A0A4X1UED9 – Heat shock-related 70 kDa protein 2, Sus scrofa

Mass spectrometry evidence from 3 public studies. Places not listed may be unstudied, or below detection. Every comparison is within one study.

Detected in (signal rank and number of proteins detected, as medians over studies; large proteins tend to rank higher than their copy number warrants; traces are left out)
artery [no. 860 of 2100 (1 study)]
oocytes [no. 820 of 1700 (1 study)]
pituitary gland [no. 1700 of 6400 (1 study)]

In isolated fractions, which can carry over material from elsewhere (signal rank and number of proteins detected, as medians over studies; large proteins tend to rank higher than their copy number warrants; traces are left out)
artery, decellularized extracellular matrix [no. 670 of 2400 (1 study)]